== Homo sapiens Ankyrin repeat and SOCS box protein 9 (ASB9) ==

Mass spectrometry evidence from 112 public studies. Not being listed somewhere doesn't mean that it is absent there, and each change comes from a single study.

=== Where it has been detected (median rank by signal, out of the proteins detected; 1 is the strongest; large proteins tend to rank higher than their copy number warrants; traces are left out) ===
- colorectal cancer organoids [rank 1200 of 6400 (1 study)]
- DU145 cells [rank 1200 of 6000 (1 study)]
- HMy2.C1R cells [rank 1500 of 7700 (1 study)]
- testis [rank 920 of 2000 (1 study)]
- prostate tumor orthograft (Homo sapiens with Mus musculus) [rank 1100 of 3000 (1 study)]
- VCaP cells [rank 1700 of 6300 (2 studies, 1300 to 2100)]
- 22Rv1 cells [rank 2000 of 4900 (5 studies, 940 to 4500)]
- melanoma cells [rank 2500 of 7400 (1 study)]
- A549-ACE2 cells (Homo sapiens with Severe acute respiratory syndrome-related coronavirus) [rank 2400 of 5700 (1 study)]
- A549 cells (Homo sapiens with Severe acute respiratory syndrome coronavirus 2) [rank 2500 of 6000 (2 studies, 2300 to 2800)]
- A549 cells (Homo sapiens with Influenza B virus) [rank 2400 of 5300 (1 study)]
- A549-ACE2 cells (Homo sapiens with Severe acute respiratory syndrome coronavirus 2) [rank 2500 of 5700 (1 study)]
- pancreatic cancer cells [rank 2800 of 6300 (1 study)]
- pancreatic islets [rank 2600 of 5200 (2 studies, 1300 to 3800)]
- A549-ACE2 cells [rank 2700 of 5700 (1 study)]
- A549 cells [rank 2900 of 6500 (17 studies, middle half 2800 to 3700)]
- endothelial colony forming cells [rank 3300 of 8300 (1 study)]
- PC-3 cells [rank 3200 of 7200 (6 studies, 2300 to 3700)]
- primary hepatocytes [rank 2800 of 5400 (2 studies, 2600 to 3100)]
- liver [rank 3000 of 5700 (6 studies, 2200 to 4200)]
- LM3 cells [rank 3000 of 5300 (1 study)]
- A375R cells [rank 3100 of 5600 (1 study)]
- hepatocytes [rank 2700 of 4100 (3 studies, 1500 to 3000)]
- kidney [rank 2700 of 3900 (1 study)]
- A549 cells (Homo sapiens with Human adenovirus C serotype 5) [rank 3300 of 5600 (1 study)]
- MIA PaCa-2 cells [rank 3200 of 5200 (1 study)]
- A375 cells [rank 3500 of 6200 (9 studies, middle half 3300 to 3700)]
- PANC-1 cells [rank 4100 of 8500 (2 studies, 3400 to 4800)]
- NCI-H2030 cells [rank 3400 of 5600 (2 studies, 3200 to 3500)]
- T-ALL cells [rank 3900 of 7500 (1 study)]
- SK-MEL-2 cells [rank 3700 of 6600 (1 study)]
- skin organoid epidermis [rank 4200 of 7100 (1 study)]
- MD55A3 cells [rank 4400 of 7700 (1 study)]
- kidney cortex [rank 4000 of 6200 (1 study)]
- exocrine pancreas parenchyma [rank 4000 of 5900 (1 study)]
- SET-2 cells [rank 4000 of 5900 (1 study)]
- mobilized peripheral blood CD34+ cells [rank 4700 of 8300 (1 study)]
- SK-MEL-147 cells [rank 4700 of 8000 (1 study)]
- K029A cells [rank 4300 of 6600 (1 study)]
- ovarian clear cell carcinoma cells [rank 4100 of 6100 (1 study)]
- UT-7 cells [rank 4100 of 5900 (1 study)]
- renal proximal tubular epithelial cells (Homo sapiens with BK polyomavirus) [rank 4300 of 6400 (1 study)]
- renal proximal tubular epithelial cells [rank 4300 of 6400 (1 study)]
- HepG2 cells [rank 5000 of 8400 (4 studies, 4300 to 5800)]
- SNU-423 cells [rank 4500 of 6600 (1 study)]
- A549 cells (Homo sapiens with Influenza A virus) [rank 5200 of 8600 (3 studies, 2300 to 5900)]
- colon organoids [rank 4800 of 7500 (1 study)]
- kidney tubulointerstitium [rank 4600 of 6800 (1 study)]
- COR-L24 cells [rank 5200 of 8500 (1 study)]
- Huh7 cells [rank 5800 of 9800 (3 studies, 3600 to 7400)]
- SK-MEL-28 cells [rank 6200 of 11000 (1 study)]
- ovarian tumor [rank 5700 of 8900 (1 study)]
- colorectal tumor [rank 6300 of 10000 (1 study)]
- HUVEC [rank 6000 of 8900 (2 studies, 5900 to 6000)]
- SH-SY5Y cells [rank 6300 of 9400 (1 study)]
- LS180 cells [rank 7000 of 11000 (1 study)]

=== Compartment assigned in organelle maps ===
- cytosol, including cytoskeleton (UniProt gives mitochondrion) [U251 cells]

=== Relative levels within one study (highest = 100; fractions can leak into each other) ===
- prostate cancer cell lines 100, skin cancer cell lines 49, autonomic ganglia cancer cell lines 32, liver cancer cell lines 18, down to bone cancer cell lines 4
- HCC1569 cells 100, HCC1937 cells 66, HCC1954 cells 65, MCF7 cells 60, down to LCC2 cells 43
- SUM149PT cells 100, CAL-51 cells 89, MDA-MB-157 cells 76, BT-20 cells 61, down to T47D cells 47
- RPMI-8402 cells 100, MOLT-4 cells 67, MOLT-13 cells 49, CCRF-CEM cells 42, down to Jurkat cells 5
- PLC/PRF/5 cells 100, Huh7 cells 90, HLE cells 50, Hep3B cells 33, down to SNU-387 cells 5
- SK-MEL-2 cells 100, NCI-H2030 cells 89, SK-MEL-147 cells 41, NCI-H1975 cells 16
- PLC/PRF/5 cells 100, Huh7 cells 90, HLE cells 50, Hep3B cells 33, down to PH5CM-LTb1 cells 5

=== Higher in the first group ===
- human 22Rv1 prostate cancer cells vs human RWPE-1 benign prostate epithelial cells | 22Rv1 prostate cancer cells vs benign RWPE-1 cells, both in MEM | quantified only in 22Rv1 (n=3)
- human Calu-3 cells | SARS-CoV-2 infection (24 h) vs mock | 1.6x (n=3)
- human induced pluripotent stem cells 201B7 vs human dermal fibroblasts HDF1388 in culture | iPSC 201B7 vs parental dermal fibroblasts | 2.5x (n=3)
- human MCF7 breast cancer cells | STARD7 shRNA knockdown vs control shRNA | 2x (n=3)
- human MCF7 breast cancer cells | long-term estrogen-deprived (LTED) vs parental, both serum-starved and unstimulated | 2.9x (n=3)
- human MCF7 breast cancer cells | long-term estrogen-deprived (LTED) cells in their own estrogen-free medium vs parental cells in normal medium | 4.5x (n=3)
- human MCF7 breast cancer cells | long-term estrogen deprivation vs parental regular medium | 9.3x (n=3)
- human OCI-Ly8 diffuse large B cell lymphoma cells | DOT1L inhibitor plus EZH2 inhibitor vs DMSO | quantified only in Combination (n=4)
- human PANC-1 pancreatic cancer cells | RMC-7977 (24 h) vs DMSO | 1.7x (n=3)
- human PANC-1 pancreatic cancer cells | RMC-7977 (168 h) vs DMSO | 2.3x (n=3)
- human pancreatic ductal adenocarcinoma cells | sotorasib plus JWJ-01-306 vs sotorasib alone (5 days) | 1.8x (n=3)
- human PC3 prostate cancer cells vs human RWPE-1 benign prostate epithelial cells | PC3 prostate cancer cells vs benign RWPE-1 cells, both in MEM | quantified only in PC3 (n=3)

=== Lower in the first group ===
- human A375 melanoma cells | riboflavin-deficient vs 1 µM riboflavin medium, 144 h | 1.6x (n=5)
- human A375 melanoma cells | CR-1-31-B (10 nM, 36 h) vs DMSO | 2.2x (n=4)
- BRAF-inhibitor-resistant human A375R melanoma cells selected with PLX4032 | CR-1-31-B (10 nM, 36 h) vs DMSO | 1.8x (n=4)
- human Calu-3 lung adenocarcinoma cells | ancestral SARS-CoV-2 (7 days) vs not infected | 1.4x (n=3)
- human Calu-3 lung adenocarcinoma cells | alpha variant SARS-CoV-2 (7 days) vs not infected | 1.7x (n=3)
- human HCC827 lung adenocarcinoma cells | gefitinib-resistant HCC827/GR vs parental HCC827 | 1.6x (n=3)
- human HCT116 cells with auxin-inducible degron-tagged UPF1 | auxin-induced UPF1 depletion (24 h) vs DMSO | 1.5x (n=4)
- CD34-positive hematopoietic stem cells from mobilized peripheral blood of healthy donors, expanded in vitro | 14 days on 2D polystyrene vs day 0 | 2.5x (n=4)
- CD34-positive hematopoietic stem cells from mobilized peripheral blood of healthy donors, expanded in vitro | 14 days on 3D PDMS scaffolds vs day 0 | 2.2x (n=4)
- formalin-fixed paraffin-embedded liver tissue from patients with hepatocellular carcinoma | lymphocyte-rich hepatocellular carcinoma vs adjacent normal tissue | 2.6x (n=13)
- early-stage non-small cell lung cancer tumours | squamous cell carcinoma vs adenocarcinoma | 1.9x (n=32)
- early-stage non-small cell lung cancer tumours | large cell neuroendocrine carcinoma vs adenocarcinoma | 2.1x (n=10)
- human LX-2 hepatic stellate cell line lysates | TGF-β1 vs untreated | 2x (n=6)
- human PC-3 prostate cancer cells | long-term zinc treatment vs untreated | 2x (n=3)
- human SH-SY5Y neuroblastoma cells | differentiated vs undifferentiated, wild type | quantified only in Undiff WT (n=3)
- human U251 glioblastoma cells under continuous temozolomide treatment | temozolomide for 6 days vs untreated | 3.1x (n=5)
- human U251 glioblastoma cells under continuous temozolomide treatment | temozolomide for 10 days vs untreated | 1.9x (n=5)

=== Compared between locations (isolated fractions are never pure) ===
- Homo sapiens CD4+ T cells | membrane/organelle fraction vs cytosol, resting cells | 2.6x lower (n=3)
- Homo sapiens | HLE cells vs PH5CH hepatocytes | 3.6x higher (n=3)
- Homo sapiens | PC3 vs 22RV1 cells, both vehicle controls in full medium | 2.2x lower (n=2)